== Zymomonas mobilis ZMO1892 Lipoprotein ==

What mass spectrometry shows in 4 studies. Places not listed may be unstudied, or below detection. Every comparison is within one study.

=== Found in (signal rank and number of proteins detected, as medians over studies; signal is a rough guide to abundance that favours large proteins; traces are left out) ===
cultured cells; no. 820 of 1600 (3 studies, 540 to 880)

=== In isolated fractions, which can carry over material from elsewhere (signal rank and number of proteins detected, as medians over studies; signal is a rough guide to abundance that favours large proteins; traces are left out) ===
cultured cells, culture medium; no. 240 of 1200 (1 study)

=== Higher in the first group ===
cellobiose-adapted growth vs glucose growth — cell pellets of Zymomonas mobilis ZM4 expressing Caulobacter crescentus glycosyl hydrolase GH3 — 3.8x (n=3)
sucrose-adapted growth vs glucose growth — cell pellets of Zymomonas mobilis ZM4 expressing Caulobacter crescentus glycosyl hydrolase GH3 — 2x (n=3)

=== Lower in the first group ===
50% hydrolysate vs minimal medium — Zymomonas mobilis ZM4 cultures grown anaerobically — 3.5x (n=3)
100% hydrolysate vs minimal medium — Zymomonas mobilis ZM4 cultures grown anaerobically — 6.2x (n=3)
0.8 M ethanol vs untreated minimal medium — Zymomonas mobilis ZM4 cultures grown anaerobically — 1.8x (n=3)
0.1 M isobutanol vs untreated minimal medium — Zymomonas mobilis ZM4 cultures grown anaerobically — 1.5x (n=4)